Title: CACYBP Calcyclin binding protein, Chlorocebus sabaeus

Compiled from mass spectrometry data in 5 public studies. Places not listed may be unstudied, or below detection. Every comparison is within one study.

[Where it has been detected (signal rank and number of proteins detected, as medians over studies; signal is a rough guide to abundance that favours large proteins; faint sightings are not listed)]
* COS-7 cells; rank 490 of 7900 (1 study)
* Vero E6 cells (Chlorocebus sabaeus with Severe acute respiratory syndrome coronavirus 2); rank 520 of 4300 (4 studies, 160 to 820)
* Vero E6 cells; rank 610 of 5100 (2 studies, 270 to 940)